== Pseudomonas aeruginosa PA0559 – NAD(P)/FAD-dependent oxidoreductase ==

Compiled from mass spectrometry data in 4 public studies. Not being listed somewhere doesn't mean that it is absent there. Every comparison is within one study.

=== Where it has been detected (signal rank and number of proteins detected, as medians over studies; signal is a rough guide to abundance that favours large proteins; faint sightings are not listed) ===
• cultured cells (Pseudomonas aeruginosa with Pseudomonas phage WCHPA-P1) — #1100 of 3400 (1 study)
• cultured cells (Pseudomonas aeruginosa with Pseudomonas phage phiKZ) — #1700 of 3000 (2 studies, 1100 to 2300)
• cultured cells — #2300 of 3300 (1 study)

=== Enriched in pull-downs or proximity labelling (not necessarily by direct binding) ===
• pull-downs from Pseudomonas aeruginosa PAO1 lysate with immobilized DXPS-ABP 1 adducts; DXPS-ABP 1 adduct pull-down vs biotin control: 4.4x (n=3, technical repeats)